# Protein quiver (Dmel\CG6583) in Drosophila melanogaster

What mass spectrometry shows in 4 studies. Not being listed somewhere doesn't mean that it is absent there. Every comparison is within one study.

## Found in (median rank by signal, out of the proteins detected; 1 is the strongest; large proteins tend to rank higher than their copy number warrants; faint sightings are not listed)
  larva; no. 2400 of 5100 (2 studies, 1900 to 2900)
  head; no. 2800 of 5800 (2 studies, 2000 to 3600)
  prepupa; no. 3600 of 6900 (1 study)